== CAR 20:1;OH ==

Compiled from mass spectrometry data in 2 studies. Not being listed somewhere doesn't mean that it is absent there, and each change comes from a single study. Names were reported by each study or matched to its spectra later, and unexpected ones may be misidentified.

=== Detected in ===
• intestinal epithelial cells (Mus musculus): 1 study
• liver (Mus musculus): 1 study

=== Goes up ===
• Dars2 knockout vs control, both Dars2 fl/fl mice given tamoxifen, in intestinal epithelial cells from the proximal small intestine of adult Dars2 fl/fl mice: 100× (n=8)